# Mettl8, tRNA N(3)-cytidine methyltransferase METTL8, mitochondrial, Mus musculus [A2AUU0]

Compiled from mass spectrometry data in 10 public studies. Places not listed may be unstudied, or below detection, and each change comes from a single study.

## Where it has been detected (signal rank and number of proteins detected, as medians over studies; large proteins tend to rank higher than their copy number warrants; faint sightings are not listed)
- NSC-34 cells [#3400 of 6300 (1 study)]
- hepatoma cells [#4300 of 8600 (1 study)]
- N9 microglia [#4000 of 6300 (1 study)]
- IMG microglial cells [#5000 of 7700 (2 studies, 4600 to 5500)]

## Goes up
- primary hepatocytes isolated from mouse liver, cultured | Lrrc58 siRNA B vs scramble siRNA | 1.3x (n=5)
- mouse small intestinal organoids grown in culture | hymeglusin vs untreated control | 1.8x (n=3)
- liver of mice | liver-specific Lonp1 knockout vs wild type | quantified only in Lonp1 knockout (n=3)
- oocytes isolated from mouse ovaries | postnatal day 5 vs day 2 | 2.6x (n=6)
- small intestinal crypts of young mice | dietary restriction vs ad libitum feeding | 2.2x (n=4)
- subcutaneous white adipose tissue of male C57BL/6J mice | cold (5 °C) vs thermoneutral (30 °C), 3 weeks | 2.4x (n=5)

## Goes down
- mouse EPP2 pancreatic cancer cells with doxycycline-induced Cas9 | Elp3 knockout vs control, both with 50 nM rapamycin | 1.6x (n=5)

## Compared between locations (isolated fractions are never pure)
- Mus musculus | Lgr5-high cells vs Lgr5-low cells | 2.1x lower (n=12)